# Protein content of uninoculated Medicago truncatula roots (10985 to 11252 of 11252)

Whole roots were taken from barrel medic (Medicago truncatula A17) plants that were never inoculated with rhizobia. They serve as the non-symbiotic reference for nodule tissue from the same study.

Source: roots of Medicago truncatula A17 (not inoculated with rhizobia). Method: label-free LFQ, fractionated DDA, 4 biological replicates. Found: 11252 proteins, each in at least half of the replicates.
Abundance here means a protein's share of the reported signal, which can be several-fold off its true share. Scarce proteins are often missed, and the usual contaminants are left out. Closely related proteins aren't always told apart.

rank	gene_or_accession	accession	name	abundance (ppm)
10985	25502214	A0A072U5Y7	Glutaredoxin (GRX) family protein	1.2
10986	25493851	A0A072UQM8	HNH endonuclease domain protein	1.2
10987	25498520	A0A072U1C1	Auxin response factor	1.2
10988	11432986	G7KX26	Transmembrane protein, putative	1.2
10989	11433975	G7JZW9	Glycine cleavage system H protein	1.2
10990	25491015	A0A072UYD0	Translocon at the inner envelope membrane ofs 110 protein	1.2
10991	G7IFP9	G7IFP9	F-box/LRR protein	1.2
10992	11431135	G7L7J7	Cytochrome P450 family protein	1.2
10993	G7I947	G7I947	ATP-dependent DNA helicase RecG	1.2
10994	A0A072TW55	A0A072TW55	Transferring glycosyl group transferase	1.2
10995	MTR_1g105595	A0A072VQ80	Cysteine-rich receptor-kinase-like protein	1.2
10996	25491356	A0A072UHY6	Putative Zein-binding domain-containing protein	1.2
10997	25499370	A0A072U4N3	Myb/SANT-like DNA-binding domain protein	1.2
10998	11407665	G7JEY3	T1.3 protein	1.2
10999	11418822	A2Q3U1	Maternal effect embryo arrest protein	1.2
11000	11444523	G7JLA3	Fruit weight 2.2 protein	1.2
11001	A0A072UU76	A0A072UU76	GDP-fucose protein O-fucosyltransferase	1.2
11002	11438633	G7JJ84	Arogenate/prephenate dehydratase	1.2
11003	A0A072TVM2	A0A072TVM2	Zinc finger C-x8-C-x5-C-x3-H type family protein	1.2
11004	11418997	G7LD28	Folate transporter/carrier-like protein	1.2
11005	G7LDV8	G7LDV8	Salicylic acid carboxyl methyltransferase	1.2
11006	A0A072V301	A0A072V301	Polyamine oxidase	1.2
11007	MTR_4g088585	A0A072UNS8	DUF1764 domain protein	1.2
11008	DELLA1	A0A396IUP1	DELLA protein 1	1.1
11009	25495883	A0A072U945	Probable magnesium transporter	1.1
11010	11417403	G7L5U6	Myosin heavy chain-like protein	1.1
11011	25485019	A0A072VZX3	Putative sphingolipid C4-monooxygenase	1.1
11012	25482220	A0A072VF78	Prolyl oligopeptidase-like protein	1.1
11013	MTR_1g109170	A0A072VR43	ATP-dependent RNA helicase DHX36-like protein	1.1
11014	11407124	G7LDT0	Beta-1,3-galactosyltransferase-like protein	1.1
11015	11414150	G7KWQ3	Methyltransferase	1.1
11016	11408953	G7KSJ1	Putative nitric-oxide synthase (NADPH)	1.1
11017	G7I8S7	G7I8S7	Putative 43kDa postsynaptic protein	1.1
11018	11443565	G7LC46	Naringenin 3-dioxygenase (Flavanone-3-hydroxylase)	1.1
11019	11412427	G7IKU0	Class III homeodomain leucine zipper protein	1.1
11020	11441075	G7JGR1	Fatty-acid desaturase	1.1
11021	11445831	G7JD54	Transmembrane protein	1.1
11022	G7K4C1	G7K4C1	Pirin-like plant protein	1.1
11023	11409853	G7K658	Uncharacterized protein	1.1
11024	11435768	G7KZH7	Glycosyltransferase family protein	1.1
11025	MTR_2g005870	G7IN96	Ion channel POLLUX	1.1
11026	11406897	G7JHQ0	DUF1639 family protein	1.1
11027	A0A072UWS0	A0A072UWS0	Glycoside hydrolase family 1 protein	1.1
11028	25497841	B7FMZ2	Putative ribosomal protein S21	1.1
11029	11405221	G7L8S3	Calpain family cysteine protease	1.1
11030	11433497	G7J8F1	DUF7880 domain-containing protein	1.1
11031	11424945	G7I4M8	Aldo/keto reductase family oxidoreductase	1.1
11032	25485326	A0A072VRF8	Nucleobase-ascorbate transporter-like protein	1.1
11033	11443138	G7JKJ2	Uncharacterized protein	1.1
11034	G7ID67	G7ID67	Haloacid dehalogenase-like hydrolase	1.1
11035	11423147	G7IB43	Exostosin family protein	1.1
11036	A0A072V329	A0A072V329	Chromatin-binding protein	1.1
11037	25495610	A0A072UHR4	Thylakoid membrane slr0575-like protein	1.1
11038	25489325	A0A072V012	E3 ubiquitin-protein ligase RING1-like protein	1.1
11039	11417253	G7J7Q6	26S proteasome regulatory particle triple-A ATPase protein	1.1
11040	11436511	G7LIV9	Auxin response factor	1.1
11041	25490726	A0A072UXC4	NAD-dependent protein deacetylase SRT2	1.1
11042	11439622	G7INB6	Melanoma-associated antigen G1-like protein	1.1
11043	11416876	G7KP64	BZIP transcription factor	1.1
11044	MTR_4g067140	A0A072UWU4	Transmembrane protein, putative	1.1
11045	25489877	A0A072V0U5	Translation factor GUF1 homolog, chloroplastic	1.1
11046	25499582	A0A072U4V9	Plant/F4C21-7 protein, putative	1.1
11047	25487835	A0A072VBL0	Putative rlpA-like protein, double-psi beta-barrel	1.1
11048	11435290	G7II90	Formamidopyrimidine-DNA glycosylase	1.1
11049	A0A072UWM2	A0A072UWM2	Vesicle transport V-SNARE protein	1.1
11050	A0A072UDR1	A0A072UDR1	Long-chain-alcohol oxidase	1.1
11051	G7KQ90	G7KQ90	Jasmonate zim-domain protein	1.1
11052	25493477	A0A072UR07	Chromosome-associated kinesin KIF4A-like protein	1.1
11053	25502073	A0A072U5F8	ARID/bright DNA-binding domain-containing protein	1.1
11054	MTR_6g018620	A0A072U7P6	Nodulin MtN21/EamA-like transporter family protein	1
11055	G7IBT2	G7IBT2	Peroxidase	1
11056	11405204	G7LHZ4	Putative aminoacyltransferase, E1 ubiquitin-activating enzyme	1
11057	25501870	A0A072TTE9	Pentatricopeptide (PPR) repeat protein	1
11058	25489577	A0A072UZ63	Formin-like protein	1
11059	A0A072VIX8	A0A072VIX8	Uncharacterized protein	1
11060	A0A072UDJ6	A0A072UDJ6	E3 ubiquitin protein ligase DRIP2, putative	1
11061	25483752	A0A072VJI5	HVA22-like protein	1
11062	G7IIQ4	G7IIQ4	JAZ1 protein	1
11063	11430211	B7FGF7	Chaperone DnaJ domain protein	1
11064	A0A072VBZ0	A0A072VBZ0	Structural constituent of cell wall protein, putative	1
11065	11409624	G7LBH9	Putative nucleotide-binding alpha-beta plait domain-containing protein	1
11066	A0A072TNU1	A0A072TNU1	Dormancy/auxin associated protein	1
11067	11414397	G7K5M7	Hexosyltransferase	1
11068	11425729	G7K2X6	BZIP transcription factor	1
11069	11418046	G7KDW6	DNA polymerase	1
11070	25483665	A0A072VJB5	Myb/SANT-like DNA-binding domain protein	0.99
11071	11445672	G7JDU0	Putative Zinc finger, SWIM-type	0.99
11072	G7JNC6	G7JNC6	MOM1 alpha-helical domain-containing protein	0.99
11073	G7IE13	G7IE13	ARM repeat protein interacting WITH ABF2 protein	0.99
11074	11415975	G7JEV2	Putative programmed cell death protein	0.98
11075	11413574	G7IXZ5	DUF1296 family protein	0.98
11076	MTR_1g072320	G7IED8	BHLH transcription factor	0.98
11077	A0A072U1W1	A0A072U1W1	Signal peptide peptidase-like protein	0.97
11078	A0A072VM93	A0A072VM93	Transcription factor jumonji family protein	0.97
11079	MTR_8g077990	G7LEV6	Myb transcription factor-like protein	0.97
11080	11406821	G7IR00	Uncharacterized protein	0.97
11081	11416640	G7JNT7	NHL domain protein	0.96
11082	MTR_8g099965	A0A072TWM2	Uncharacterized protein	0.96
11083	A0A072U179	A0A072U179	Disease resistance protein (TIR-NBS-LRR class)	0.96
11084	11413259	G7IRT7	Class III homeodomain leucine zipper protein	0.96
11085	11442990	G7LIT9	Mg-protoporphyrin IX methyltransferase	0.96
11086	A0A072V3V8	A0A072V3V8	Casein kinase I-like protein	0.96
11087	A0A072VQL8	A0A072VQL8	Ferredoxin	0.96
11088	G7ILC5	G7ILC5	AP2/B3 transcription factor family protein	0.96
11089	25486037	A0A072V5P8	Subtilisin-like serine protease	0.96
11090	11406009	G7KV36	Protein SCAR	0.95
11091	A0A072UP20	A0A072UP20	Receptor-like serine/threonine-protein kinase	0.95
11092	A0A072URH5	A0A072URH5	Immature colon carcinoma transcript 1 protein	0.95
11093	25493826	A0A072URG4	NAC transcription factor-like protein	0.95
11094	G7KC60	G7KC60	Brassinazole-resistant 1 protein	0.94
11095	G7JYD6	G7JYD6	Uncharacterized protein	0.94
11096	11432389	G7I7L6	Putative spindle and kinetochore-associated protein	0.94
11097	25502739	A0A072U1W4	Homeobox leucine zipper ATHB-like protein	0.94
11098	11407089	G7KRF4	Uncharacterized protein	0.94
11099	G7KCJ9	G7KCJ9	PPR containing plant-like protein	0.93
11100	25484850	B7FH61	Uncharacterized protein	0.93
11101	A0A072TUP0	A0A072TUP0	Trehalose 6-phosphate phosphatase	0.93
11102	MTR_4g007095	B7FMY4	Phosphatidyl-N-methylethanolamine N-methyltransferase	0.93
11103	MTR_2g016760	A0A072V475	DUF1685 family protein	0.92
11104	11439947	G7LAF9	Putative transcription regulator SAP family	0.92
11105	11420111	G7KF75	Putative ribosomal protein L34Ae	0.92
11106	MTR_2g081230	G7IR74	tRNA (guanine(37)-N1)-methyltransferase	0.91
11107	11432050	Q2HRU3	Peptide/nitrate transporter	0.91
11108	A2Q514	A2Q514	Transmembrane protein, putative	0.91
11109	11435155	G7KH86	Zinc finger CCCH domain protein	0.9
11110	G7LJD6	G7LJD6	CTP synthase	0.9
11111	25483451	A0A072VJ44	DUF617 family protein	0.9
11112	11424982	G7JBH4	Hexosyltransferase	0.9
11113	25483364	A0A072VTU1	Chaperone DnaJ domain protein	0.9
11114	11446239	G7JNQ1	Uncharacterized protein	0.89
11115	MTR_7g029095	A0A072TX58	Zinc finger protein	0.89
11116	A0A072U6K1	A0A072U6K1	RING-type E3 ubiquitin transferase	0.89
11117	25483677	A0A072VJW6	O-glycosyl hydrolase family 17 protein	0.89
11118	11408930	G7J2L3	Chromosome condensation regulator RCC1 repeat protein	0.88
11119	11432679	G7L3N3	Putative aminoacyltransferase, E1 ubiquitin-activating enzyme	0.88
11120	25495327	A0A072U6N3	Uncharacterized protein	0.88
11121	A0A072UQS0	A0A072UQS0	Replication protein A subunit	0.88
11122	11431185	G7I7Z4	EEIG1/EHBP1 protein amino-terminal domain protein	0.88
11123	25491118	A0A072UZX4	Glycosyltransferase	0.87
11124	A2Q1P2	A2Q1P2	Class I glutamine amidotransferase	0.87
11125	11435586	G7KBN9	Plastid movement impaired protein	0.87
11126	25489594	A0A072UZW9	Nse1 non-SMC component of SMC5-6 complex family protein	0.86
11127	25486756	A0A072VIJ4	Receptor-like kinase	0.86
11128	11443310	A2Q521	NAC transcription factor-like protein	0.86
11129	25492799	A0A072UL89	1-phosphatidylinositol phosphodiesterase-like protein	0.86
11130	11422964	G7IYI6	Plant invertase/pectin methylesterase inhibitor	0.85
11131	A0A072V1E3	A0A072V1E3	Nuclear protein ZAP, related protein, putative	0.85
11132	25485252	A0A072VR94	Putative transferase	0.84
11133	A0A072U0S8	A0A072U0S8	ATP synthase D chain-like protein, putative	0.84
11134	11406053	G7IHG3	OTU-like cysteine protease	0.83
11135	MTR_4g027425	A0A072UHM8	Nucleotidyltransferase family protein	0.82
11136	25501664	A0A072TSJ6	DUF1162 family protein	0.82
11137	11441544	G7LAA5	UPF0548 plant-like protein	0.82
11138	MTR_2g098420	G7IUF8	IRK-interacting protein	0.81
11139	25492833	A0A072UXG8	Uracil-DNA glycosylase	0.81
11140	A0A072TY55	A0A072TY55	Transcription and mRNA export factor ENY2	0.81
11141	11420302	G7I511	Lysine-specific demethylase ELF6-like protein, putative	0.8
11142	A0A072VE90	A0A072VE90	Receptor-like serine/threonine-protein kinase	0.8
11143	MTR_3g465550	A0A072UXW0	Glutaredoxin (GRX) family protein	0.8
11144	CYCLOPS	A7TUE1	Protein CYCLOPS	0.8
11145	25484476	A0A072VMH0	2-methyl-6-phytylbenzoquinone methyltransferase	0.79
11146	A0A072ULE0	A0A072ULE0	Transcription factor	0.79
11147	A0A072VBK5	A0A072VBK5	Helicase MOM1	0.78
11148	11445351	G7LB60	Peroxidase	0.78
11149	G7KDS7	G7KDS7	PLATZ transcription factor family protein	0.78
11150	G7JBM5	G7JBM5	1-deoxy-D-xylulose-5-phosphate synthase	0.77
11151	G7IP93	G7IP93	Inositol transporter, putative	0.77
11152	25498651	A0A072UB42	Laccase	0.77
11153	rpl2	S4T029	Ribosomal protein L2	0.77
11154	25492895	A0A072UXQ9	Putative transcription factor E2F-DP family	0.77
11155	MTR_5g020540	G7KEW6	MYB family transcription factor	0.76
11156	11408199	G7JAP0	Putative sedoheptulose-bisphosphatase	0.76
11157	G7J8W6	G7J8W6	Ankyrin repeat and BTB/POZ domain protein	0.76
11158	25501744	A0A072TSV1	Cytochrome P450 family 78 protein	0.76
11159	G7IE09	G7IE09	Amino-terminal domain cyclin	0.75
11160	11443315	G7IFH4	Uncharacterized protein	0.75
11161	A0A072UD68	A0A072UD68	Peptidyl-prolyl cis-trans isomerase	0.75
11162	11424699	G7JTA0	Plant intracellular ras-group-related LRR protein	0.74
11163	MTR_1g044210	A0A072VSP2	Ethylene receptor	0.74
11164	25489814	A0A072VBG6	DUF3133 family protein	0.74
11165	11441712	G7IT34	Acid phosphatase/vanadium-dependent haloperoxidase	0.74
11166	A0A072TZG6	A0A072TZG6	Isoaspartyl peptidase/L-asparaginase	0.74
11167	11415397	G7JU01	Glutathione-regulated potassium-efflux system protein kefB	0.73
11168	A0A072V4R1	A0A072V4R1	DNA-binding bromodomain protein	0.73
11169	11443217	G7IG86	Pathogenesis-related homeodomain-like protein, putative	0.73
11170	25502625	A0A072TS21	Lycopene beta/epsilon cyclase	0.73
11171	G7KXJ8	G7KXJ8	Pre-mRNA-splicing factor SF2-like protein	0.73
11172	MTR_4g046733	A0A072UIY6	Eukaryotic translation initiation factor SUI1	0.72
11173	A0A072UC90	A0A072UC90	Grave disease carrier protein	0.72
11174	MTR_8g060850	G7LCX2	Metallothionein-like protein type 3	0.71
11175	G7L0V0	G7L0V0	WNK kinase	0.7
11176	11405975	G7K2R0	Putative transcription factor MYC/MYB	0.68
11177	25493750	A0A072UR50	LRR receptor-like kinase	0.68
11178	25501056	A0A072TNJ7	Cellulose synthase	0.67
11179	11422426	G7L342	Copalyldiphosphate synthase	0.67
11180	A0A072TT72	A0A072TT72	PPR containing plant-like protein	0.67
11181	25495897	A0A072U8C6	Aminopeptidase	0.67
11182	11426739	G7KCZ3	Maternal effect embryo arrest protein	0.66
11183	11445956	G7LBR1	Ubiquitin-protein ligase, putative	0.66
11184	11413784	G7LH31	Pentatricopeptide (PPR) repeat protein	0.66
11185	25499387	A0A072U418	Pentatricopeptide (PPR) repeat protein	0.66
11186	11413374	G7ITF5	UNE1-like protein	0.66
11187	A0A072VZ02	A0A072VZ02	E3 ubiquitin ligase-like protein	0.64
11188	11426509	G7LD87	Plastid movement impaired protein	0.64
11189	25502489	A0A072TRN9	SH2 domain protein	0.64
11190	11418967	G7JZH2	LRR receptor-like kinase	0.64
11191	11410191	G7IKZ9	Polygalacturonase plant-like protein	0.64
11192	25495325	A0A072U7E1	Plant calmodulin-binding-like protein	0.64
11193	A0A072U275	A0A072U275	Kinase interacting (KIP1-like) family protein	0.64
11194	11442012	G7L615	Purple acid phosphatase	0.63
11195	11420427	G7I8D2	Syringolide-induced protein 14-1-1	0.63
11196	11434946	G7K2F4	Four ACT domain ACT domain protein which protein	0.63
11197	A0A072V2F3	A0A072V2F3	Putative Zinc finger, RING/FYVE/PHD-type	0.63
11198	11406953	G7IVA7	Cysteine-rich RLK (Receptor-like kinase) protein	0.63
11199	11427613	G7KUU6	LRR receptor-like kinase family protein	0.62
11200	11414718	G7K8B0	Tyrosine kinase family protein	0.62
11201	11414319	G7J8K7	DEAD-box ATP-dependent RNA helicase	0.62
11202	25489547	A0A072UZR6	LRR receptor-like kinase	0.62
11203	25489828	A0A072V2F8	DUF7804 domain-containing protein	0.62
11204	25487823	A0A072VCQ9	Zinc finger, C3HC4 type (RING finger) protein	0.61
11205	25500640	A0A072TYH1	Basic helix loop helix (BHLH) family transcription factor	0.61
11206	CCS52A	Q9M7I2	B-type cell cycle switch protein ccs52A	0.61
11207	25495880	A0A072UIG9	DEAD-box ATP-dependent RNA helicase	0.6
11208	11432468	G7JB53	Acyl thioesterase-like protein	0.59
11209	G7KVN1	G7KVN1	BAG domain protein	0.59
11210	11432502	G7J2X7	BZIP protein	0.59
11211	25488505	A0A072UTE9	LRR receptor-like kinase family protein	0.59
11212	G7ITL9	G7ITL9	BHLH transcription factor-like protein	0.58
11213	A0A072V340	A0A072V340	Lysine ketoglutarate reductase trans-splicing-like protein	0.58
11214	25498861	A0A072UBT1	Uncharacterized protein	0.58
11215	MTR_7g082533	A0A072U229	Wall-associated receptor kinase carboxy-terminal protein	0.58
11216	25498175	A0A072U9P7	Histidine triad nucleotide-binding protein	0.57
11217	11434774	G7IMF2	Drug resistance transporter-like ABC domain protein	0.57
11218	A0A072V2K7	A0A072V2K7	Mechanosensitive ion channel protein	0.57
11219	11417863	G7I9Y8	Disease resistance protein (CC-NBS-LRR class) family protein	0.56
11220	11416728	G7L7G5	E3 ubiquitin-protein ligase orthrus-like protein	0.56
11221	A0A072V0Q9	A0A072V0Q9	Subtilisin-like serine protease	0.56
11222	11422605	G7JB70	Anthranilate synthase alpha 1	0.55
11223	11419494	G7LG75	DNA-directed RNA polymerase	0.55
11224	25489497	A0A072UZK2	Uncharacterized protein	0.54
11225	11438966	G7KAQ0	Lactoylglutathione lyase/glyoxalase I family protein	0.53
11226	VPY	D3J162	Protein VAPYRIN	0.53
11227	25482932	G7ZZP2	3-ketoacyl-CoA synthase	0.53
11228	11445331	G7L9D4	Alkyl transferase	0.52
11229	A0A072V5T9	A0A072V5T9	Inosine-uridine preferring nucleoside hydrolase	0.51
11230	G7ISJ8	G7ISJ8	Beta-amylase	0.5
11231	25500849	A0A072TPR4	Transferring glycosyl group transferase	0.48
11232	11427170	G7L4Z8	Leucoanthocyanidin dioxygenase-like protein	0.48
11233	11435654	G7J6M9	Putative ribonuclease III	0.47
11234	G7IX05	G7IX05	LRR and NB-ARC domain disease resistance protein	0.46
11235	MTR_6g059330	G7KMG2	Class I peptide chain release factor	0.45
11236	11431334	G7L2Y9	GDSL-like lipase/acylhydrolase	0.44
11237	11442027	G7KQZ0	CASP-like protein	0.44
11238	11438664	G7K3P4	Acetyltransferase (GNAT) domain protein	0.43
11239	G7IHE2	G7IHE2	Hexosyltransferase	0.41
11240	25489366	A0A072V076	ATP-binding protein, putative	0.41
11241	11418784	Q2HTY4	FAD linked oxidase, N-terminal	0.4
11242	MTR_1g073260	G7I2Q3	Uncharacterized protein	0.38
11243	25493755	A0A072UR57	Uncharacterized protein	0.38
11244	11422708	Q2HRH3	GASA/GAST/Snakin	0.35
11245	NIN	C0LLV9	Nodule inception protein	0.32
11246	11409946	G7KC53	MFS transporter	0.3
11247	11445624	G7IP48	F-box/LRR protein	0.29
11248	11431159	G7J2Q9	Putative NAD(P)H oxidase (H(2)O(2)-forming)	0.28
11249	A0A072UIZ9	A0A072UIZ9	ABC transporter-like family-protein	0.27
11250	25483264	A0A072VI14	Drug resistance transporter-like ABC domain protein	0.22
11251	25480141	A0A072TI70	Putative transcription factor ULT family	0.19
11252	G7JL58	G7JL58	PLC-like phosphodiesterase superfamily protein	0.13